## Mus musculus Rab1a, Ras-related protein Rab-1A (entries 1 to 274 of 549)

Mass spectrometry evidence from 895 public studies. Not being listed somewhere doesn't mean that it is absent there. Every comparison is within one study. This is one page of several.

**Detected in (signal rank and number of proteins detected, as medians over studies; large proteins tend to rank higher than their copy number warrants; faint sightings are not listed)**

- lacrimal gland  no. 29 of 1500 (1 study)
- spinal cord macrophages  no. 70 of 8400 (1 study)
- Paneth cells  no. 77 of 4600 (1 study)
- Paneth cells (Mus musculus with Salmonella enterica)  no. 77 of 4600 (1 study)
- submandibular gland  no. 74 of 3900 (1 study)
- germinal vesicle oocytes  no. 76 of 3800 (2 studies, 56 to 97)
- preosteoclasts  no. 93 of 5600 (1 study)
- gonadal white adipocytes  no. 110 of 7600 (1 study)
- gastric epithelial cells  no. 86 of 4400 (1 study)
- bEnd.3 cells  no. 100 of 5300 (2 studies, 100 to 110)
- calvarial osteoblasts  no. 100 of 4800 (1 study)
- marginal zone B cells  no. 110 of 4900 (1 study)
- splenic marginal zone B cells  no. 110 of 4900 (1 study)
- liver sinusoidal endothelial cells  no. 130 of 6500 (1 study)
- sublingual gland  no. 100 of 3900 (1 study)
- pancreatic islets  no. 130 of 5500 (7 studies, 28 to 440)
- cultured microglia  no. 150 of 7000 (1 study)
- RAW264.7 cells (Mus musculus with Streptococcus suis)  no. 99 of 2800 (1 study)
- glomerular endothelial cells  no. 120 of 4000 (1 study)
- bone marrow-derived dendritic cells (Mus musculus with Murine coronavirus)  no. 95 of 2600 (1 study)
- large intestine  no. 160 of 7300 (1 study)
- gonadal adipose tissue  no. 160 of 6400 (1 study)
- pancreas  no. 160 of 7000 (3 studies, 82 to 240)
- 3T3-L1 adipocytes  no. 110 of 3000 (1 study)
- IMG microglial cells  no. 180 of 7700 (2 studies, 150 to 200)
- prostate  no. 110 of 3100 (2 studies, 110 to 120)
- brainstem  no. 140 of 5000 (2 studies, 98 to 190)
- Hoxb8-derived neutrophils  no. 130 of 3900 (1 study)
- bone marrow-derived macrophages (Mus musculus with Mycobacterium avium)  no. 98 of 2100 (1 study)
- metaphase II oocytes  no. 86 of 1600 (1 study)
- kidney glomerulus  no. 200 of 8800 (1 study)
- GT1-7 cells  no. 130 of 3700 (1 study)
- cortical neurons (Mus musculus with West Nile virus)  no. 160 of 4800 (1 study)
- hippocampal graft (Homo sapiens with Mus musculus)  no. 200 of 7600 (1 study)
- primary neurons  no. 160 of 5000 (2 studies, 140 to 180)
- embryonic cerebral cortex  no. 180 of 6200 (2 studies, 120 to 240)
- lung fibroblasts  no. 200 of 7100 (1 study)
- cortical thymic epithelial cells  no. 130 of 2900 (1 study)
- small intestine  no. 180 of 5200 (3 studies, 110 to 650)
- 2-cell embryo  no. 110 of 1800 (2 studies, 93 to 120)
- dorsal root ganglion  no. 220 of 7900 (3 studies, 170 to 320)
- tenocytes  no. 200 of 6200 (1 study)
- oocytes  no. 140 of 2800 (6 studies, 79 to 690)
- microglia  no. 190 of 5600 (10 studies, middle half 140 to 310)
- alveolar macrophages  no. 160 of 4000 (1 study)
- pulmonary artery smooth muscle cells  no. 120 of 2200 (1 study)
- intestinal crypt (Paneth cell-enriched)  no. 84 of 1000 (1 study)
- pericytes  no. 190 of 5000 (1 study)
- Hoxb8-derived macrophages  no. 190 of 5100 (2 studies, 170 to 220)
- ventral tegmental area  no. 160 of 3200 (1 study)
- hippocampal CA pyramidal cell layer  no. 170 of 3800 (1 study)
- 1-cell embryo  no. 130 of 2000 (2 studies, 88 to 170)
- mixed forebrain culture  no. 170 of 3300 (1 study)
- blood basophils  no. 180 of 3700 (1 study)
- skin fibroblasts  no. 220 of 5400 (1 study)
- liver endothelial cells  no. 190 of 4100 (1 study)
- oocytes and preimplantation embryos  no. 150 of 2600 (1 study)
- superior mesenteric artery  no. 150 of 2400 (1 study)
- spermatocytes  no. 260 of 7000 (1 study)
- round spermatids  no. 240 of 6100 (2 studies, 220 to 260)
- testis  no. 240 of 5900 (7 studies, 110 to 960)
- bone marrow inflammatory monocytes  no. 260 of 6700 (1 study)
- osteoclasts  no. 180 of 3400 (1 study)
- MIN6 cells  no. 240 of 5600 (2 studies, 130 to 340)
- intestinal epithelial cells  no. 270 of 7300 (1 study)
- gastruloids  no. 220 of 5000 (1 study)
- circle of Willis  no. 200 of 4000 (1 study)
- paw skin  no. 280 of 6900 (2 studies, 260 to 300)
- peritoneal mast cells  no. 230 of 4700 (1 study)
- C2C12 cells  no. 260 of 6100 (2 studies, 140 to 390)
- forebrain  no. 240 of 4700 (2 studies, 85 to 390)
- proximal colon  no. 270 of 5900 (1 study)
- peritoneal exudate cells  no. 240 of 4700 (1 study)
- frontal cortex  no. 230 of 4200 (3 studies, 170 to 520)
- cortical cultures  no. 230 of 4200 (1 study)
- cortical projection neurons  no. 140 of 1400 (1 study)
- back skin  no. 220 of 3600 (1 study)
- visceral adipose tissue  no. 290 of 6300 (2 studies, 73 to 500)
- astrocytes  no. 300 of 6800 (2 studies, 160 to 440)
- prefrontal cortex  no. 280 of 5600 (4 studies, 180 to 430)
- cortical cultures (Mus musculus with Human alphaherpesvirus 1)  no. 240 of 4100 (1 study)
- dentate gyrus granule cell layer  no. 230 of 3700 (1 study)
- stomach  no. 320 of 7700 (3 studies, 120 to 440)
- distal colon  no. 290 of 6000 (1 study)
- BV-2 cells  no. 290 of 6000 (5 studies, 240 to 1400)
- cortical neurons  no. 260 of 4900 (9 studies, middle half 130 to 370)
- aortic root  no. 190 of 2400 (1 study)
- periodontal ligament  no. 86 of 500 (1 study)
- Hoxb8 progenitor cells  no. 270 of 4800 (1 study)
- subcutaneous white adipose tissue  no. 300 of 5900 (2 studies, 140 to 460)
- bone marrow-derived dendritic cells  no. 220 of 2900 (2 studies, 110 to 320)
- Neuro-2a cells  no. 290 of 5200 (4 studies, 220 to 360)
- subcutaneous adipose tissue  no. 320 of 6200 (2 studies, 79 to 560)
- neural retina  no. 320 of 6200 (2 studies, 140 to 500)
- mesangial cells  no. 240 of 3500 (1 study)
- nucleus pulposus  no. 270 of 4300 (1 study)
- sciatic nerve  no. 330 of 6400 (5 studies, 220 to 890)
- lung  no. 300 of 5000 (21 studies, middle half 190 to 580)
- brain interstitial fluid  no. 94 of 510 (1 study)
- thoracic aorta  no. 280 of 4400 (2 studies, 250 to 300)
- KP-1 cells  no. 260 of 3600 (1 study)
- colon  no. 240 of 3300 (12 studies, middle half 180 to 290)
- corpus callosum  no. 310 of 5100 (2 studies, 89 to 520)
- granulosa cells  no. 240 of 3200 (1 study)
- ear dermis  no. 190 of 2000 (1 study)
- forepaw  no. 260 of 3500 (1 study)
- retina  no. 240 of 3100 (15 studies, middle half 180 to 410)
- brain  no. 290 of 4400 (44 studies, middle half 200 to 400)
- spinal cord stem cell cultures  no. 310 of 4900 (1 study)
- tear fluid  no. 160 of 1300 (2 studies, 100 to 220)
- cerebellum  no. 270 of 3600 (11 studies, middle half 220 to 390)
- hematopoietic progenitor cells  no. 360 of 6600 (1 study)
- intestinal villus  no. 140 of 1000 (1 study)
- back skin dermis  no. 200 of 1900 (1 study)
- saliva  no. 240 of 2700 (1 study)
- hypothalamus  no. 280 of 3600 (8 studies, middle half 260 to 390)
- colon epithelial cells  no. 320 of 4700 (5 studies, 82 to 670)
- cortico-hippocampal neurons  no. 290 of 3800 (1 study)
- striatum  no. 340 of 4900 (10 studies, middle half 200 to 480)
- spermatogonia  no. 370 of 5900 (2 studies, 340 to 400)
- MII oocytes  no. 300 of 3800 (4 studies, 120 to 700)
- Pfa1 cells  no. 310 of 4100 (1 study)
- bone marrow monocytes  no. 320 of 4100 (1 study)
- lens fiber cells  no. 240 of 2300 (1 study)
- fibroblasts  no. 400 of 6400 (2 studies, 220 to 580)
- embryo  no. 370 of 5400 (2 studies, 360 to 380)
- alveolar type 2 cells  no. 310 of 3700 (1 study)
- dentate gyrus  no. 310 of 3800 (2 studies, 90 to 530)
- leukemia stem cells  no. 390 of 6100 (2 studies, 300 to 490)
- bone marrow-derived macrophages  no. 310 of 3600 (11 studies, middle half 260 to 400)
- embryonic fibroblasts  no. 360 of 4700 (25 studies, middle half 260 to 510)
- Hepa 1-6 cells  no. 460 of 7800 (1 study)
- pancreatic cancer organoids  no. 370 of 5100 (1 study)
- NCU10K cells  no. 320 of 3600 (1 study)
- cerebral cortex  no. 360 of 4500 (15 studies, middle half 250 to 390)
- Y1 cells  no. 310 of 3400 (1 study)
- skeletal muscle endothelial cells  no. 150 of 810 (1 study)
- MPC3 cells  no. 270 of 2500 (1 study)
- peritoneal macrophages  no. 440 of 6800 (1 study)
- colon enterocytes  no. 210 of 1500 (1 study)
- hippocampus  no. 340 of 4100 (46 studies, middle half 210 to 510)
- neocortex  no. 390 of 5100 (1 study)
- colon epithelium (Mus musculus with Citrobacter rodentium)  no. 440 of 6300 (1 study)
- C2C12 myotubes  no. 410 of 5400 (2 studies, 280 to 530)
- mast cells  no. 450 of 6600 (1 study)
- brain endothelial cells  no. 340 of 3700 (6 studies, 61 to 730)
- colon secretory progenitor cells  no. 190 of 1100 (1 study)
- RIL-175 cells  no. 250 of 1900 (1 study)
- B16 cells  no. 420 of 5600 (1 study)
- KPK cells  no. 340 of 3700 (1 study)
- skin  no. 290 of 2600 (4 studies, 230 to 370)
- intestinal organoids  no. 390 of 4600 (3 studies, 230 to 950)
- kidney  no. 420 of 5100 (27 studies, middle half 260 to 570)
- blastocyst  no. 380 of 4200 (5 studies, 180 to 1100)
- pancreatic epithelial cells  no. 440 of 5400 (1 study)
- lung endothelial cells  no. 180 of 900 (1 study)
- muscle stem cells  no. 460 of 5900 (2 studies, 430 to 500)
- T cells  no. 480 of 6100 (3 studies, 420 to 660)
- spinal cord neural stem cells  no. 440 of 5400 (1 study)
- right atrium  no. 460 of 5500 (2 studies, 410 to 510)
- embryonic heart ventricle  no. 140 of 500 (1 study)
- intestine  no. 490 of 6000 (4 studies, 170 to 1400)
- myeloid-derived suppressor cells  no. 120 of 340 (1 study)
- γδT17 cells  no. 490 of 6100 (1 study)
- spinal cord  no. 360 of 3300 (5 studies, 100 to 580)
- late 2-cell embryo  no. 460 of 5200 (2 studies, 380 to 550)
- thalamus  no. 460 of 5200 (2 studies, 360 to 560)
- pancreatic cancer cells  no. 540 of 7100 (1 study)
- epididymal white adipose tissue  no. 430 of 4400 (3 studies, 200 to 500)
- hippocampal neurons  no. 580 of 8000 (1 study)
- colon absorptive progenitor cells  no. 260 of 1600 (1 study)
- left atrium  no. 470 of 5300 (2 studies, 440 to 500)
- hematopoietic stem cells  no. 450 of 4900 (2 studies, 430 to 480)
- MEF cells  no. 470 of 5100 (1 study)
- LM3 cells  no. 500 of 5800 (1 study)
- cardiac endothelial cells  no. 300 of 2100 (1 study)
- embryonic stem cells  no. 470 of 5000 (25 studies, middle half 410 to 570)
- tail tendon  no. 320 of 2300 (1 study)
- lung tumor-derived cells  no. 280 of 1800 (1 study)
- spleen  no. 540 of 6600 (11 studies, middle half 270 to 880)
- mIMCD-3 cells  no. 470 of 5100 (2 studies, 450 to 500)
- jejunum  no. 450 of 4500 (4 studies, 140 to 840)
- motor cortex  no. 310 of 2100 (1 study)
- neural progenitor cells  no. 430 of 4000 (2 studies, 400 to 460)
- aorta  no. 360 of 2800 (4 studies, 230 to 650)
- fetal liver HSPCs  no. 420 of 3800 (1 study)
- tendon  no. 330 of 2300 (3 studies, 120 to 760)
- rod photoreceptors  no. 230 of 1100 (1 study)
- 8-cell embryo  no. 310 of 1900 (4 studies, 110 to 600)
- NIH-3T3 cells  no. 480 of 4600 (8 studies, middle half 380 to 560)
- muscle  no. 420 of 3500 (2 studies, 330 to 520)
- AML cells  no. 540 of 5600 (1 study)
- reprogrammed hepatocytes  no. 450 of 3800 (1 study)
- bone marrow neutrophils  no. 460 of 4000 (3 studies, 270 to 780)
- Pfa1 embryonic fibroblasts  no. 320 of 1900 (1 study)
- lung tumor  no. 520 of 5000 (2 studies, 120 to 910)
- late 1-cell embryo  no. 530 of 5200 (2 studies, 450 to 620)
- heart endothelial cells  no. 210 of 820 (1 study)
- cancer-associated fibroblasts  no. 550 of 5500 (1 study)
- cornea  no. 250 of 1100 (1 study)
- inhibitory forebrain neurons  no. 460 of 3800 (1 study)
- diaphragm  no. 580 of 6100 (1 study)
- lymph node T cells  no. 630 of 7000 (1 study)
- cortex  no. 440 of 3400 (4 studies, 310 to 2400)
- head  no. 570 of 5800 (1 study)
- blood myeloid cells  no. 590 of 6000 (1 study)
- aortic arch  no. 340 of 1900 (2 studies, 250 to 420)
- CGR8 cells  no. 590 of 6000 (1 study)
- colon crypt stem cells  no. 310 of 1600 (1 study)
- posterior presomitic mesoderm  no. 670 of 7400 (1 study)
- RAW264.7 cells  no. 550 of 4900 (5 studies, 260 to 950)
- Purkinje cells  no. 410 of 2600 (1 study)
- neural stem cells  no. 480 of 3600 (4 studies, 260 to 780)
- seminal vesicle  no. 190 of 560 (1 study)
- ileum  no. 320 of 1600 (3 studies, 300 to 610)
- cone photoreceptors  no. 270 of 1100 (1 study)
- 4-cell embryo  no. 330 of 1700 (4 studies, 92 to 530)
- morula  no. 400 of 2400 (4 studies, 120 to 660)
- cytotoxic T cells  no. 660 of 6600 (5 studies, 470 to 1300)
- glomerulus  no. 530 of 4200 (5 studies, 210 to 970)
- cultured hippocampal neurons  no. 550 of 4400 (1 study)
- splenic red pulp macrophages  no. 660 of 6400 (1 study)
- glomeruli  no. 820 of 9700 (1 study)
- olfactory bulb  no. 570 of 4800 (2 studies, 500 to 650)
- bone marrow  no. 550 of 4400 (4 studies, 190 to 1000)
- right ventricle  no. 580 of 4800 (4 studies, 480 to 1400)
- iKras PDAC cells  no. 600 of 5100 (1 study)
- immortalized macrophages  no. 500 of 3400 (2 studies, 360 to 640)
- spleen B cells  no. 650 of 5900 (2 studies, 590 to 710)
- blood progenitor cells  no. 770 of 8300 (1 study)
- bronchoalveolar lavage fluid  no. 370 of 1900 (2 studies, 350 to 390)
- medial prefrontal cortex  no. 420 of 2400 (1 study)
- heart  no. 510 of 3400 (33 studies, middle half 380 to 710)
- small intestine epithelium  no. 570 of 4200 (2 studies, 430 to 700)
- activated splenocytes  no. 620 of 5000 (1 study)
- colonic mucus  no. 340 of 1500 (1 study)
- brown adipose tissue  no. 500 of 3300 (9 studies, middle half 420 to 600)
- liver  no. 590 of 4500 (89 studies, middle half 430 to 860)
- CD8+ T cells  no. 720 of 6500 (14 studies, middle half 560 to 1000)
- nucleus accumbens  no. 370 of 1700 (4 studies, 240 to 510)
- somites  no. 770 of 7500 (1 study)
- anterior presomitic mesoderm  no. 770 of 7500 (1 study)
- cortical GFP-negative cells  no. 560 of 3900 (2 studies, 460 to 660)
- B cells  no. 700 of 6000 (3 studies, 430 to 3600)
- cecum  no. 590 of 4200 (1 study)
- intestinal smooth muscle  no. 280 of 960 (1 study)
- colon tuft cells  no. 260 of 830 (1 study)
- rectus femoris muscle  no. 480 of 2700 (1 study)
- lung neutrophils  no. 590 of 4000 (2 studies, 180 to 1000)
- kidney medullary cells  no. 610 of 4200 (1 study)
- gastrocnemius muscle  no. 550 of 3400 (4 studies, 270 to 1100)
- LLC cells  no. 700 of 5500 (1 study)
- natural killer cells  no. 640 of 4600 (2 studies, 400 to 880)
- J774A.1 cells  no. 730 of 5900 (1 study)
- Ba/F3 cells  no. 670 of 4900 (3 studies, 560 to 1300)
- heart infarct border zone  no. 520 of 2900 (1 study)
- thymus  no. 850 of 7800 (3 studies, 350 to 1300)
- hepatocytes  no. 610 of 3900 (5 studies, 320 to 2900)
- lymph node fibroblastic reticular cells  no. 510 of 2800 (1 study)
- cardiac outflow tract  no. 770 of 6200 (1 study)
- ascites  no. 380 of 1500 (2 studies, 370 to 390)
- sperm  no. 650 of 4200 (3 studies, 240 to 860)
- extensor digitorum longus muscle  no. 580 of 3400 (2 studies, 440 to 720)
- left ventricle  no. 690 of 4700 (6 studies, 470 to 1400)
- small cell lung cancer cells  no. 790 of 5700 (1 study)
- naive CD4+ T cells  no. 500 of 2300 (2 studies, 480 to 520)
- C2C12 myoblasts  no. 430 of 1700 (1 study)
- triceps brachii muscle  no. 470 of 2000 (1 study)
- ovary  no. 880 of 6900 (2 studies, 230 to 1500)
- muscle satellite cells  no. 550 of 2700 (1 study)
- trachea  no. 380 of 1300 (1 study)
- monocytic MDSCs  no. 460 of 1900 (1 study)
- suprachiasmatic nucleus  no. 430 of 1500 (1 study)
- liver-recruited macrophages  no. 760 of 4600 (1 study)